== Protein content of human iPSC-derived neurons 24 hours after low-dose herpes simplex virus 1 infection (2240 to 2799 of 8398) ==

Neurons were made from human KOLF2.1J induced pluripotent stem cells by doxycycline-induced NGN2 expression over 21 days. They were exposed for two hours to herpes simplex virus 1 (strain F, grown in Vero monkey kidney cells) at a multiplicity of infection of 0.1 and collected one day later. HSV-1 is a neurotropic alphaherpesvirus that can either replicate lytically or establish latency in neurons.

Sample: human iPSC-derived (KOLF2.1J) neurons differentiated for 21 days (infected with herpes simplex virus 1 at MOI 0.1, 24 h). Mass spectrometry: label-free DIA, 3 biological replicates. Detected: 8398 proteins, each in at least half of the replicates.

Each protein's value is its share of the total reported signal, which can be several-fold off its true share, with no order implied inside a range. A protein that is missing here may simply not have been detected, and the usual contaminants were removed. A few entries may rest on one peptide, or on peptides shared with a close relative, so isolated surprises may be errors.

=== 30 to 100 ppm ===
Aladin (AAAS)
Alanine--tRNA ligase, mitochondrial (AARS2)
Iron-sulfur clusters transporter ABCB7, mitochondrial (ABCB7)
ATP-binding cassette sub-family F member 2 (ABCF2)
sn-1-specific diacylglycerol lipase ABHD11 (ABHD11)
Abl interactor 1 (ABI1)
3-ketoacyl-CoA thiolase, peroxisomal (ACAA1)
Short/branched chain specific acyl-CoA dehydrogenase, mitochondrial (ACADSB)
Golgi resident protein GCP60 (ACBD3)
Arf-GAP with dual PH domain-containing protein 1 (ADAP1)
ADP-ribosylhydrolase ARH3 (ADPRS)
Protein argonaute-4 (AGO4/AGO2/AGO1/…)
Alpha-1,2-mannosyltransferase ALG9 (ALG9)
Amphiphysin (AMPH)
Aminomethyltransferase, mitochondrial (AMT)
Ankyrin repeat and SAM domain-containing protein 1A (ANKS1A)
Annexin A7 (ANXA7)
MICOS complex subunit MIC27 (APOOL)
ADP-ribosylation factor GTPase-activating protein 1 (ARFGAP1)
Rho GTPase-activating protein 21 (ARHGAP21)
Rho guanine nucleotide exchange factor 12 (ARHGEF12)
Rho guanine nucleotide exchange factor 2 (ARHGEF2)
E3 ubiquitin-protein ligase ARIH2 (ARIH2)
ADP-ribosylation factor-like protein 2-binding protein (ARL2BP)
Armadillo repeat-containing protein 10 (ARMC10)
Armadillo repeat-containing protein 8 (ARMC8)
Armadillo repeat-containing X-linked protein 1 (ARMCX1)
Damage-control phosphatase ARMT1 (ARMT1)
Arylsulfatase A (ARSA)
Arylsulfatase B (ARSB)
Splicing regulator ARVCF (ARVCF)
Arf-GAP with SH3 domain, ANK repeat and PH domain-containing protein 1 (ASAP1)
Acid-sensing ion channel 1 (ASIC1)
Aspartyl/asparaginyl beta-hydroxylase (ASPH)
Ubiquitin-like-conjugating enzyme ATG3 (ATG3)
Cysteine protease ATG4B (ATG4B)
Atlastin-2 (ATL2)
Plasma membrane calcium-transporting ATPase 4 (ATP2B4)
ATP synthase mitochondrial F1 complex assembly factor 1 (ATPAF1)
BRISC and BRCA1-A complex member 2 (BABAM2)
Breast cancer anti-estrogen resistance protein 1 (BCAR1)
Myc box-dependent-interacting protein 1 (BIN1)
BMP-2-inducible protein kinase (BMP2K/AAK1)
Golgi-resident adenosine 3',5'-bisphosphate 3'-phosphatase (BPNT2)
Complement C1q tumor necrosis factor-related protein 4 (C1QTNF4)
Voltage-dependent calcium channel subunit alpha-2/delta-2 (CACNA2D2)
Voltage-dependent L-type calcium channel subunit beta-3 (CACNB3)
Cell adhesion molecule 4 (CADM4)
Calumenin (CALU)
Calcium/calmodulin-dependent protein kinase type II subunit delta (CAMK2D)
Calmodulin-regulated spectrin-associated protein 1 (CAMSAP1)
Calmodulin-regulated spectrin-associated protein 2 (CAMSAP2)
Calmodulin-regulated spectrin-associated protein 3 (CAMSAP3)
Calpain small subunit 2 (CAPNS2/CAPNS1)
Carbonyl reductase [NADPH] 3 (CBR3)
Chromobox protein homolog 3 (CBX3)
Coiled-coil domain-containing protein 22 (CCDC22)
PAT complex subunit CCDC47 (CCDC47)
Mitochondrial potassium channel (CCDC51)
Coiled-coil domain-containing protein 6 (CCDC6)
Cyclin-Y (CCNY)
Vacuolar fusion protein CCZ1 homolog B (CCZ1B/CCZ1)
CD59 glycoprotein (CD59)
CD63 antigen (CD63)
CD81 antigen (CD81)
Cadherin-4 (CDH4)
Cyclin-dependent kinase 9 (CDK9)
Centrosomal protein of 41 kDa (CEP41)
MICOS complex subunit MIC19 (CHCHD3)
Charged multivesicular body protein 3 (CHMP3)
Charged multivesicular body protein 7 (CHMP7)
N-chimaerin (CHN1)
Calmegin (CLGN)
Methylosome subunit pICln (CLNS1A)
Mitochondrial disaggregase (CLPB)
ATP-dependent Clp protease proteolytic subunit, mitochondrial (CLPP)
Lipid scramblase CLPTM1L (CLPTM1L)
ATP-dependent clpX-like chaperone, mitochondrial (CLPX)
Clathrin light chain A (CLTA)
Clavesin-2 (CLVS2)
Conserved oligomeric Golgi complex subunit 2 (COG2)
Conserved oligomeric Golgi complex subunit 6 (COG6)
Procollagen galactosyltransferase 1 (COLGALT1)
Catechol O-methyltransferase domain-containing protein 1 (COMTD1)
Cytochrome c oxidase subunit 7A2-like, mitochondrial (COX7A2L)
Cytoplasmic polyadenylation element-binding protein 4 (CPEB4)
Oxygen-dependent coproporphyrinogen-III oxidase, mitochondrial (CPOX)
Cleavage and polyadenylation specificity factor subunit 1 (CPSF1)
Cleavage and polyadenylation specificity factor subunit 3 (CPSF3)
Crooked neck-like protein 1 (CRNKL1)
Quinone oxidoreductase (CRYZ)
Casein kinase I isoform gamma-2 (CSNK1G2/CSNK1G1/CSNK1G3)
Cleavage stimulation factor subunit 3 (CSTF3)
Transcriptional repressor CTCF (CTCF)
CBP80/20-dependent translation initiation factor (CTIF)
Dipeptidyl peptidase 1 (CTSC)
Cytoplasmic FMR1-interacting protein 1 (CYFIP1)
Cytoglobin (CYGB)
CXXC motif containing zinc binding protein (CZIB)
Disabled homolog 2-interacting protein (DAB2IP)
Dachshund homolog 1 (DACH1)
Death-associated protein kinase 1 (DAPK1)
Lipoamide acyltransferase component of branched-chain alpha-keto acid dehydrogenase complex, mitochondrial (DBT)
DNA damage-binding protein 2 (DDB2)
Probable ATP-dependent RNA helicase DDX27 (DDX27)
Deoxyguanosine kinase, mitochondrial (DGUOK)
2-oxoadipate dehydrogenase complex component E1 (DHTKD1)
Exosome complex exonuclease RRP44 (DIS3)
Disks large homolog 4 (DLG4)
Dematin (DMTN)
DnaJ homolog subfamily B member 5 (DNAJB5)
DnaJ homolog subfamily C member 10 (DNAJC10)
DnaJ homolog subfamily C member 13 (DNAJC13)
DnaJ homolog subfamily C member 8 (DNAJC8)
DNA (cytosine-5)-methyltransferase 1 (DNMT1)
DNA (cytosine-5)-methyltransferase 3A (DNMT3A)
Dedicator of cytokinesis protein 11 (DOCK11)
Dedicator of cytokinesis protein 3 (DOCK3)
Protein DPCD (DPCD)
Developmentally-regulated GTP-binding protein 2 (DRG2)
Dystonin (DST)
Cytoplasmic dynein 1 intermediate chain 1 (DYNC1I1)
Dual specificity tyrosine-phosphorylation-regulated kinase 1A (DYRK1A/DYRK1B)
Selenocysteine-specific elongation factor (EEFSEC)
EF-hand domain-containing protein D2 (EFHD2)
Ephrin-A3 (EFNA3)
Ephrin-B3 (EFNB3)
Eukaryotic translation initiation factor 1b (EIF1B/EIF1)
Interferon-induced, double-stranded RNA-activated protein kinase (EIF2AK2)
Translation initiation factor eIF2B subunit beta (EIF2B2)
Very long chain fatty acid elongase 5 (ELOVL5)
Elongator complex protein 1 (ELP1)
Elongator complex protein 3 (ELP3)
ER membrane protein complex subunit 3 (EMC3)
Emerin (EMD)
Echinoderm microtubule-associated protein-like 5 (EML5)
Beta-enolase (ENO3)
Epiplakin (EPPK1)
Epidermal growth factor receptor substrate 15-like 1 (EPS15L1)
Endoplasmic reticulum aminopeptidase 1 (ERAP1)
Exocyst complex component 1 (EXOC1)
Exocyst complex component 8 (EXOC8)
Exosome complex component RRP43 (EXOSC8)
FAS-associated factor 1 (FAF1)
Soluble lamin-associated protein of 75 kDa (FAM169A)
F-box only protein 22 (FBXO22)
F-box only protein 41 (FBXO41)
Ketosamine-3-kinase (FN3KRP)
Protein farnesyltransferase subunit beta (FNTB)
Protein FRG1 (FRG1)
Protein furry homolog (FRY)
FSD1-like protein (FSD1L)
UAP56-interacting factor (FYTTD1)
Gamma-aminobutyric acid receptor subunit alpha-3 (GABRA3)
Galactokinase (GALK1)
Polypeptide N-acetylgalactosaminyltransferase 2 (GALNT2)
Lysosomal acid glucosylceramidase (GBA1)
1,4-alpha-glucan-branching enzyme (GBE1)
Guided entry of tail-anchored proteins factor 1 (GET1)
ADP-ribosylation factor-binding protein GGA3 (GGA3)
Gamma-glutamylcyclotransferase (GGCT)
Envelope glycoprotein I (gI) from Human herpesvirus 1
Cytokine-like nuclear factor N-PAC (GLYR1)
GDP-mannose 4,6 dehydratase (GMDS)
GMP reductase 2 (GMPR2)
Bifunctional UDP-N-acetylglucosamine 2-epimerase/N-acetylmannosamine kinase (GNE)
Guanine nucleotide-binding protein-like 3 (GNL3)
Golgin subfamily A member 2 (GOLGA2)
Glypican-1 (GPC1)
G protein-regulated inducer of neurite outgrowth 1 (GPRIN1)
G protein-coupled receptor kinase 5 (GRK5)
Metabotropic glutamate receptor 2 (GRM2)
GrpE protein homolog 1, mitochondrial (GRPEL1)
Glutamate-rich WD repeat-containing protein 1 (GRWD1)
Gelsolin (GSN)
General transcription factor IIF subunit 1 (GTF2F1)
General transcription factor IIF subunit 2 (GTF2F2)
General transcription factor 3C polypeptide 1 (GTF3C1)
General transcription factor 3C polypeptide 5 (GTF3C5)
Glycogenin-1 (GYG1)
Glycogenin-2 (GYG2)
Intracellular hyaluronan-binding protein 4 (HABP4)
HBS1-like protein (HBS1L)
5'-deoxynucleotidase HDDC2 (HDDC2)
Haloacid dehalogenase-like hydrolase domain-containing protein 3 (HDHD3)
HEAT repeat-containing protein 1 (HEATR1)
Probable E3 ubiquitin-protein ligase HERC4 (HERC4)
3-hydroxyisobutyrate dehydrogenase, mitochondrial (HIBADH)
Protein HID1 (HID1)
High mobility group protein 20A (HMG20A)
Heat shock 70 kDa protein 14 (HSPA14)
Serine protease HTRA3 (HTRA3/HTRA2)
Huntingtin (HTT)
Insulin-degrading enzyme (IDE)
Isocitrate dehydrogenase [NAD] subunit beta, mitochondrial (IDH3B)
Isocitrate dehydrogenase [NAD] subunit gamma, mitochondrial (IDH3G)
Immunoglobulin-binding protein 1 (IGBP1)
Cation-independent mannose-6-phosphate receptor (IGF2R)
Protein Red (IK)
Scaffold protein ILK (ILK)
Integrin-linked kinase-associated serine/threonine phosphatase 2C (ILKAP)
Inosine-5'-monophosphate dehydrogenase 1 (IMPDH1)
IQ motif and SEC7 domain-containing protein 1 (IQSEC1)
Isochorismatase domain-containing protein 2 (ISOC2)
Integral membrane protein 2B (ITM2B)
Intersectin-1 (ITSN1)
Protein IWS1 homolog (IWS1)
Potassium voltage-gated channel subfamily KQT member 2 (KCNQ2)
Lysine-specific demethylase 3B (KDM3B)
Uncharacterized protein KIAA0513 (KIAA0513)
Kinesin heavy chain isoform 5A (KIF5A)
KIF-binding protein (KIFBP)
Importin subunit alpha-5 (KPNA1)
Keratin, type I cytoskeletal 18 (KRT18)
Kinase suppressor of Ras 2 (KSR2/KSR1)
L-2-hydroxyglutarate dehydrogenase, mitochondrial (L2HGDH)
Lipid droplet-associated hydrolase (LDAH)
LIM domain-binding protein 1 (LDB1)
Galectin-related protein (LGALSL)
VIP36-like protein (LMAN2L)
Lysophospholipid acyltransferase LPCAT4 (LPCAT4)
Alpha-2-macroglobulin receptor-associated protein (LRPAP1)
Volume-regulated anion channel subunit LRRC8A (LRRC8A)
E3 ubiquitin-protein ligase LRSAM1 (LRSAM1)
Complex III assembly factor LYRM7 (LYRM7)
LysM and putative peptidoglycan-binding domain-containing protein 1 (LYSMD1/LYSMD2)
Mesencephalic astrocyte-derived neurotrophic factor (MANF)
Mitogen-activated protein kinase kinase kinase kinase 5 (MAP4K5)
E3 ubiquitin-protein ligase MARCHF5 (MARCHF5)
MARCKS-related protein (MARCKSL1)
MAP/microtubule affinity-regulating kinase 3 (MARK3)
Nucleotidyltransferase MB21D2 (MB21D2)
Methylcrotonoyl-CoA carboxylase beta chain, mitochondrial (MCCC2)
DNA replication licensing factor MCM6 (MCM6)
Calcium uniporter protein, mitochondrial (MCU)
Midasin (MDN1)
NADP-dependent malic enzyme, mitochondrial (ME3)
Enoyl-[acyl-carrier-protein] reductase, mitochondrial (MECR)
Mesoderm-specific transcript homolog protein (MEST)
Multiple inositol polyphosphate phosphatase 1 (MINPP1)
Malectin (MLEC)
MOB kinase activator 1B (MOB1B/MOB1A)
MAGUK p55 subfamily member 3 (MPP3)
Double-strand break repair protein MRE11 (MRE11)
Large ribosomal subunit protein uL14m (MRPL14)
Large ribosomal subunit protein bL20m (MRPL20)
Large ribosomal subunit protein bL21m (MRPL21)
Large ribosomal subunit protein uL23m (MRPL23)
Large ribosomal subunit protein bL28m (MRPL28)
Large ribosomal subunit protein bL34m (MRPL34)
Large ribosomal subunit protein mL46 (MRPL46)
Large ribosomal subunit protein mL48 (MRPL48)
Large ribosomal subunit protein mL55 (MRPL55)
Large ribosomal subunit protein bL9m (MRPL9)
Small ribosomal subunit protein uS15m (MRPS15)
Small ribosomal subunit protein mS40 (MRPS18B)
Small ribosomal subunit protein mS31 (MRPS31)
Small ribosomal subunit protein bS6m (MRPS6)
Small ribosomal subunit protein uS7m (MRPS7)
NADH-ubiquinone oxidoreductase chain 4 (MT-ND4)
Metastasis-associated protein MTA1 (MTA1)
Metastasis-associated protein MTA2 (MTA2)
Bifunctional methylenetetrahydrofolate dehydrogenase/cyclohydrolase, mitochondrial (MTHFD2)
Myotubularin-related protein 9 (MTMR9)
Exosome RNA helicase MTR4 (MTREX)
Myb-binding protein 1A (MYBBP1A)
Unconventional myosin-XIX (MYO19)
Unconventional myosin-VI (MYO6)
N-alpha-acetyltransferase 10 (NAA10)
N-alpha-acetyltransferase 35, NatC auxiliary subunit (NAA35)
NBAS subunit of NRZ tethering complex (NBAS)
Nicastrin (NCSTN)
Protein NDRG1 (NDRG1)
NADH dehydrogenase [ubiquinone] 1 alpha subcomplex subunit 7 (NDUFA7)
NADH dehydrogenase [ubiquinone] 1 subunit C2 (NDUFC2)
N-terminal EF-hand calcium-binding protein 2 (NECAB2)
Nectin-2 (NECTIN2)
Negative elongation factor C/D (NELFCD)
Ribosome quality control complex subunit NEMF (NEMF)
Neurofibromin (NF1)
H/ACA ribonucleoprotein complex subunit 2 (NHP2)
MKI67 FHA domain-interacting nucleolar phosphoprotein (NIFK)
Nischarin (NISCH)
Omega-amidase NIT2 (NIT2)
NF-kappa-B inhibitor-interacting Ras-like protein 2 (NKIRAS2)
Polynucleotide 5'-hydroxyl-kinase NOL9 (NOL9)
5'(3')-deoxyribonucleotidase, cytosolic type (NT5C)
N-terminal Xaa-Pro-Lys N-methyltransferase 1 (NTMT1)
Bis(5'-nucleosyl)-tetraphosphatase [asymmetrical] (NUDT2)
Nuclear pore complex protein Nup133 (NUP133)
Nucleoporin p54 (NUP54)
Nuclear pore complex protein Nup85 (NUP85)
Nuclear pore complex protein Nup88 (NUP88)
Nuclear pore complex protein Nup98-Nup96 (NUP98)
OCIA domain-containing protein 1 (OCIAD1)
Inositol polyphosphate 5-phosphatase OCRL (OCRL)
tRNA N6-adenosine threonylcarbamoyltransferase (OSGEP)
Mitochondrial inner membrane protein OXA1L (OXA1L)
Serine/threonine-protein kinase PAK 3 (PAK3)
Palladin (PALLD)
Pannexin-1 (PANX1)
Protein polybromo-1 (PBRM1)
Protocadherin alpha-3 (PCDHA3/PCDHA7/PCDHA6/…)
Protocadherin beta-3 (PCDHB3/PCDHB2)
Protocadherin gamma-B6 (PCDHGB6)
Neuroendocrine convertase 1 (PCSK1)
Choline-phosphate cytidylyltransferase A (PCYT1A)
Programmed cell death protein 5 (PDCD5)
Phosducin-like protein (PDCL)
2',5'-phosphodiesterase 12 (PDE12)
cGMP-dependent 3',5'-cyclic phosphodiesterase (PDE2A)
Pyruvate dehydrogenase protein X component, mitochondrial (PDHX)
3-phosphoinositide-dependent protein kinase 1 (PDPK1)
Pyruvate dehydrogenase phosphatase regulatory subunit, mitochondrial (PDPR)
Sister chromatid cohesion protein PDS5 homolog B (PDS5B)
Putative pyridoxal-dependent decarboxylase domain-containing protein 2 (PDXDC2P/PDXDC1)
Astrocytic phosphoprotein PEA-15 (PEA15)
Protein pelota homolog (PELO)
Peroxisomal membrane protein 11B (PEX11B)
Prefoldin subunit 1 (PFDN1)
PH-interacting protein (PHIP/BRWD1)
Phytanoyl-CoA hydroxylase-interacting protein (PHYHIP)
Phosphatidylinositol 4-kinase type 2-alpha (PI4K2A)
Phosphatidylinositol 4-kinase alpha (PI4KA)
E3 SUMO-protein ligase PIAS4 (PIAS4)
GPI-anchor transamidase component PIGU (PIGU)
Phosphatidylinositol 5-phosphate 4-kinase type-2 alpha (PIP4K2A)
Phosphatidylinositol transfer protein beta isoform (PITPNB)
Membrane-associated phosphatidylinositol transfer protein 1 (PITPNM1)
Presequence protease, mitochondrial (PITRM1)
1-phosphatidylinositol 4,5-bisphosphate phosphodiesterase delta-1 (PLCD1)
Pleckstrin homology domain-containing family A member 5 (PLEKHA5)
Plexin-A3 (PLXNA3)
Plexin-B1 (PLXNB1)
Pinin (PNN)
Calcium-independent phospholipase A2-gamma (PNPLA8)
Pyridoxine-5'-phosphate oxidase (PNPO)
Protein O-glucosyltransferase 1 (POGLUT1)
DNA-directed RNA polymerases I and III subunit RPAC1 (POLR1C)
DNA-directed RNA polymerase II subunit RPB1 (POLR2A)
DNA-directed RNA polymerase II subunit RPB2 (POLR2B)
Protein phosphatase 1L (PPM1L)
Protein phosphatase 1 regulatory subunit 21 (PPP1R21)
Serine/threonine-protein phosphatase 4 regulatory subunit 1 (PPP4R1)
Serine/threonine-protein phosphatase 6 catalytic subunit (PPP6C)
Polyglutamine-binding protein 1 (PQBP1)
5'-AMP-activated protein kinase catalytic subunit alpha-1 (PRKAA1)
5'-AMP-activated protein kinase catalytic subunit alpha-2 (PRKAA2)
5'-AMP-activated protein kinase subunit beta-1 (PRKAB1)
Protein arginine N-methyltransferase 2 (PRMT2)
Serine/threonine-protein kinase PRP4 homolog (PRP4K)
U4/U6 small nuclear ribonucleoprotein Prp4 (PRPF4)
Phosphoribosyl pyrophosphate synthase-associated protein 1 (PRPSAP1)
Proline-rich transmembrane protein 2 (PRRT2)
Phosphoribosyltransferase domain-containing protein 1 (PRTFDC1)
PH and SEC7 domain-containing protein 2 (PSD2)
Proteasome activator complex subunit 4 (PSME4)
Phosphatidylserine synthase 2 (PTDSS2)
Phosphatidylinositol 3,4,5-trisphosphate 3-phosphatase and dual-specificity protein phosphatase PTEN (PTEN)
Focal adhesion kinase 1 (PTK2)
Protein tyrosine phosphatase type IVA 1 (PTP4A1)
Tyrosine-protein phosphatase non-receptor type 23 (PTPN23)
Tyrosine-protein phosphatase non-receptor type 9 (PTPN9)
Receptor-type tyrosine-protein phosphatase F (PTPRF)
Pseudouridine-5'-phosphatase (PUDP)
Pumilio homolog 3 (PUM3)
Periodic tryptophan protein 2 homolog (PWP2)
Transcriptional regulator QRICH1 (QRICH1)
R3H and coiled-coil domain-containing protein 1 (R3HCC1)
Rab11 family-interacting protein 2 (RAB11FIP2)
Ras-related protein Rab-30 (RAB30)
Ras-related protein Rab-4B (RAB4B)
Geranylgeranyl transferase type-2 subunit beta (RABGGTB)
DNA repair protein RAD50 (RAD50)
Ral GTPase-activating protein subunit alpha-1 (RALGAPA1)
E3 SUMO-protein ligase RanBP2 (RANBP2/RGPD5/RGPD8)
Ras-related protein Rap-1A (RAP1A)
Rap1 GTPase-activating protein 1 (RAP1GAP)
Rap1 GTPase-activating protein 2 (RAP1GAP2)
Ras-related protein Rap-2a (RAP2A)
Rap guanine nucleotide exchange factor 6 (RAPGEF6)
RNA-binding protein 15 (RBM15)
Splicing factor 45 (RBM17)
RNA-binding protein 5 (RBM5)
RNA binding motif protein, X-linked-like-1 (RBMXL1)
Reticulocalbin-1 (RCN1)
Replication factor C subunit 4 (RFC4)
Replication factor C subunit 5 (RFC5)
Riboflavin kinase (RFK)
Man(5)GlcNAc(2)-PP-dolichol translocation protein RFT1 (RFT1)
Rho-related GTP-binding protein RhoC (RHOC)
Regulating synaptic membrane exocytosis protein 2 (RIMS2)
Ribonucleoside-diphosphate reductase small subunit (RIR2) from Human herpesvirus 1
Regulator of microtubule dynamics protein 3 (RMDN3)
Required for meiotic nuclear division protein 1 homolog (RMND1)
RING finger protein 214 (RNF214)
RING-box protein 2 (RNF7)
mRNA-capping enzyme (RNGTT)
Replication protein A 70 kDa DNA-binding subunit (RPA1)
Replication protein A 32 kDa subunit (RPA2)
Ribosomal protein eL42-like (RPL36AL/RPL36A)
Putative ribosomal protein eL43-like (RPL37AP8/RPL37A)
Ribosomal protein uL30-like (RPL7L1)
Regulation of nuclear pre-mRNA domain-containing protein 1A (RPRD1A)
Regulation of nuclear pre-mRNA domain-containing protein 1B (RPRD1B)
Ribosomal protein S6 kinase beta-1 (RPS6KB1)
Ras-related GTP-binding protein C (RRAGC)
Serine--tRNA ligase, mitochondrial (SARS2)
Secretory carrier-associated membrane protein 4 (SCAMP4)
Sodium channel regulatory subunit beta-3 (SCN3B)
Sodium channel protein type 4 subunit alpha (SCN4A/SCN1A/SCN8A/…)
Protein scribble homolog (SCRIB)
Secernin-3 (SCRN3)
N-terminal kinase-like protein (SCYL1)
SCY1-like protein 2 (SCYL2)
Stromal cell-derived factor 2-like protein 1 (SDF2L1)
Succinate dehydrogenase cytochrome b560 subunit, mitochondrial (SDHC)
Epimerase family protein SDR39U1 (SDR39U1)
SEC23-interacting protein (SEC23IP)
Methanethiol oxidase (SELENBP1)
Thioredoxin reductase-like selenoprotein T (SELENOT)
Semaphorin-4C (SEMA4C)
Semaphorin-4D (SEMA4D)
Septin-8 (SEPTIN8)
Seizure 6-like protein 2 (SEZ6L2)
Splicing factor 3A subunit 2 (SF3A2)
Sphingosine-1-phosphate lyase 1 (SGPL1)
Sedoheptulokinase (SHPK)
Superkiller complex protein 2 (SKIC2)
Superkiller complex protein 3 (SKIC3)
Superkiller complex protein 8 (SKIC8)
Solute carrier family 12 member 5 (SLC12A5)
Neutral amino acid transporter B(0) (SLC1A5)
Mitochondrial carnitine/acylcarnitine carrier protein (SLC25A20)
Equilibrative nucleoside transporter 1 (SLC29A1)
SLC35A4 upstream open reading frame protein (SLC35A4)
Sodium-coupled neutral amino acid symporter 1 (SLC38A1)
Zinc transporter ZIP10 (SLC39A10)
High affinity choline transporter 1 (SLC5A7)
Sodium/calcium exchanger 2 (SLC8A2)
STE20-like serine/threonine-protein kinase (SLK)
Mothers against decapentaplegic homolog 4 (SMAD4)
Stromal membrane-associated protein 2 (SMAP2)
SWI/SNF-related matrix-associated actin-dependent regulator of chromatin subfamily B member 1 (SMARCB1)
SWI/SNF-related matrix-associated actin-dependent regulator of chromatin subfamily D member 1 (SMARCD1)
Structural maintenance of chromosomes protein 1A (SMC1A)
Survival motor neuron protein (SMN1)
Protein-lysine N-trimethyltransferase SMYD5 (SMYD5)
U4/U6.U5 small nuclear ribonucleoprotein 27 kDa protein (SNRNP27)
Sorting nexin-15 (SNX15)
Superoxide dismutase [Cu-Zn] (SOD1)
Protein SON (SON)
Sorbin and SH3 domain-containing protein 2 (SORBS2)
Cytospin-A (SPECC1L)
Mitochondrial inner membrane m-AAA protease component paraplegin (SPG7)
Squalene monooxygenase (SQLE)
SLIT-ROBO Rho GTPase-activating protein 1 (SRGAP1/SRGAP2B)
Signal recognition particle 19 kDa protein (SRP19)
SRSF protein kinase 2 (SRPK2)
Signal recognition particle receptor subunit alpha (SRPRA)
Serine/arginine-rich splicing factor 12 (SRSF12)
Serine/arginine-rich splicing factor 5 (SRSF5)
Single-stranded DNA-binding protein 3 (SSBP3/SSBP2/SSBP4)
Signal transducer and activator of transcription 1-alpha/beta (STAT1)
Double-stranded RNA-binding protein Staufen homolog 2 (STAU2)
Serine/threonine-protein kinase 32C (STK32C)
Striatin-4 (STRN4)
Sulfotransferase 4A1 (SULT4A1)
Small ubiquitin-related modifier 1 (SUMO1/SUMO1P1)
SUN domain-containing protein 2 (SUN2)
Transcription elongation factor SPT5 (SUPT5H)
ATP-dependent RNA helicase SUPV3L1, mitochondrial (SUPV3L1)
Symplekin (SYMPK)
Synapsin-2 (SYN2)
Transforming acidic coiled-coil-containing protein 2 (TACC2)
Translational activator of cytochrome c oxidase 1 (TACO1)
Protein TANC2 (TANC2)
Threonine--tRNA ligase, mitochondrial (TARS2)
TBC1 domain family member 9B (TBC1D9B)
Tubulin-specific chaperone cofactor E-like protein (TBCEL)
TBC domain-containing protein kinase-like protein (TBCK)
TATA box-binding protein-like 1 (TBPL1)
FAST kinase domain-containing protein 4 (TBRG4)
Teneurin-4 (TENM4)
Dimethyladenosine transferase 1, mitochondrial (TFB1M)
Transforming growth factor-beta receptor-associated protein 1 (TGFBRAP1)
Protein THEM6 (THEM6)
THO complex subunit 6 (THOC6)
THUMP domain-containing protein 1 (THUMPD1)
tRNA (guanine(6)-N(2))-methyltransferase THUMP3 (THUMPD3)
Cytotoxic granule associated RNA binding protein TIA1 (TIA1)
Triokinase/FMN cyclase (TKFC)
Transducin-like enhancer protein 3 (TLE3/TLE2/TLE1/…)
Transmembrane emp24 domain-containing protein 4 (TMED4)
Protein TMED8 (TMED8)
Tomoregulin-2 (TMEFF2)
Transmembrane protein 178B (TMEM178B)
Transmembrane protein 198 (TMEM198)
Transmembrane protein 205 (TMEM205)
Transmembrane protein 256 (TMEM256)
Tropomodulin-1 (TMOD1)
Target of Myb1 membrane trafficking protein (TOM1)
DNA topoisomerase 2-alpha (TOP2A)
Torsin-1A-interacting protein 1 (TOR1AIP1)
Tumor protein D53 (TPD52L1)
Tropomyosin alpha-1 chain (TPM1)
Nucleoprotein TPR (TPR)
E3 ubiquitin-protein ligase TRIM36 (TRIM36)
Telomerase RNA component interacting RNase (TRIR)
Multifunctional methyltransferase subunit TRM112-like protein (TRMT112)
Triplex capsid protein 1 (TRX1) from Human herpesvirus 1
Tau-tubulin kinase 1 (TTBK1)
Tetratricopeptide repeat protein 5 (TTC5)
Tetratricopeptide repeat protein 9A (TTC9)
Gamma-tubulin complex component 3 (TUBGCP3)
Dolichyl-diphosphooligosaccharide--protein glycosyltransferase subunit TUSC3 (TUSC3)
Thioredoxin domain-containing protein 9 (TXNDC9)
Thioredoxin-like protein 4A (TXNL4A)
Thymidylate synthase (TYMS)
Ubiquitin-associated and SH3 domain-containing protein A (UBASH3A)
Ubiquitin/ISG15-conjugating enzyme E2 L6 (UBE2L6)
Ubiquitin conjugation factor E4 B (UBE4B)
Nucleolar transcription factor 1 (UBTF)
UBX domain-containing protein 6 (UBXN6)
UBX domain-containing protein 7 (UBXN7)
E3 UFM1-protein ligase 1 (UFL1)
Cytoplasmic envelopment protein 2 (UL16) from Human herpesvirus 1
Tegument protein UL21 (UL21) from Human herpesvirus 1
Inner tegument protein (UL37) from Human herpesvirus 1
Protein unc-13 homolog A (UNC13A)
Netrin receptor UNC5C (UNC5C)
Regulator of nonsense transcripts 2 (UPF2)
Ubiquinol-cytochrome c reductase complex assembly factor 1 (UQCC1)
Uroporphyrinogen decarboxylase (UROD)
Protein US2 (US2) from Human herpesvirus 1
Ubiquitin carboxyl-terminal hydrolase 39 (USP39)
Ubiquitin carboxyl-terminal hydrolase 47 (USP47)
Neurosecretory protein VGF (VGF)
Vitamin K epoxide reductase complex subunit 1 (VKORC1)
Intermembrane lipid transfer protein VPS13A (VPS13A)
Vacuolar protein sorting-associated protein 26C (VPS26C)
Vacuolar protein sorting-associated protein 33B (VPS33B)
Vacuolar protein sorting-associated protein 53 homolog (VPS53)
Vacuolar protein sorting-associated protein 8 homolog (VPS8)
Visinin-like protein 1 (VSNL1)
von Willebrand factor A domain-containing protein 5A (VWA5A)
Actin-binding protein WASF1 (WASF1)
Actin nucleation-promoting factor WASL (WASL)
WD repeat and FYVE domain-containing protein 3 (WDFY3)
WD repeat-containing protein 48 (WDR48)
WAS/WASL-interacting protein family member 2 (WIPF2)
WD repeat domain phosphoinositide-interacting protein 2 (WIPI2)
Serine/threonine-protein kinase WNK2 (WNK2)
5'-3' exoribonuclease 2 (XRN2)
Tyrosine--tRNA ligase, mitochondrial (YARS2)
YTH domain-containing protein 1 (YTHDC1)
YTH domain-containing family protein 1 (YTHDF1/YTHDF3)
Zinc finger RNA-binding protein (ZFR)
Zinc finger FYVE domain-containing protein 1 (ZFYVE1)
Zinc finger protein 638 (ZNF638)